Saccharomyces cerevisiae MET7, Folylpolyglutamate synthase

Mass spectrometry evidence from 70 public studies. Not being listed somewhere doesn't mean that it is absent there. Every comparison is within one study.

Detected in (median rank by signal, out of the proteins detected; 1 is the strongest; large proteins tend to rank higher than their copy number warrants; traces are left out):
meiotic cells  #570 of 2600 (1 study)
cultured cells  #1000 of 3300 (67 studies, middle half 760 to 1400)

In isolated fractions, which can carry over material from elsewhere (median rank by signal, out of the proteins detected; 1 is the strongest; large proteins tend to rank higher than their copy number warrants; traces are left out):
cultured cells, cytosol  #490 of 2600 (1 study)
cultured cells, 3,000 g pellet  #630 of 3900 (1 study)
cultured cells, 1,000 g pellet  #640 of 3900 (1 study)
cultured cells, chromatin  #1200 of 4300 (2 studies, 1100 to 1300)

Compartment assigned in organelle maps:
cytosol  yeast cells

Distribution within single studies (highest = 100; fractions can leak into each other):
fractions of cultured cells: whole 100, ER membranes, Rtn1 immunoisolation 68, carbonate-washed membranes 37, crude membranes 33
fractions of cultured cells: 3,000 g pellet 100, 1,000 g pellet 95, cytosol 90, 6,000 g pellet 33, down to 78,000 g pellet 4

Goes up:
nitrogen limitation (C/N 50) vs carbon limitation — Saccharomyces cerevisiae chemostat cultures at dilution rate 0.2 per hour — 1.4-fold (n=2)
42 °C for 30 min vs 25 °C, Hsf1-depleted Msn2/4-deleted cells — Saccharomyces cerevisiae anchor-away strain cells — 2.3-fold (n=3)